== Slc22a18 (Solute carrier family 22 member 18), Mus musculus ==

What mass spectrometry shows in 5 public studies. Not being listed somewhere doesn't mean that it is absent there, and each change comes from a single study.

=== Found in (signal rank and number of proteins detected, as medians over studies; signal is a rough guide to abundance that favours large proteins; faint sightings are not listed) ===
- colon [rank 4000 of 7500 (1 study)]
- dorsal root ganglion [rank 4400 of 8800 (2 studies, 3900 to 4800)]

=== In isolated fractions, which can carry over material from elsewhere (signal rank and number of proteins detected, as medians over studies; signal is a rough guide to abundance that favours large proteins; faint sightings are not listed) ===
- kidney, integral membranes [rank 480 of 1700 (1 study)]

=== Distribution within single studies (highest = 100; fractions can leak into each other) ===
- kidney 100, liver 32, brain 12

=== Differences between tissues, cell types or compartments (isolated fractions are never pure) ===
- Mus musculus; dorsal spinal cord vs dorsal root ganglia: 9.8× lower (n=6)
- Mus musculus; kidney vs brain: 8.1× higher (n=2)
- Mus musculus; liver vs brain: 2.7× higher (n=2)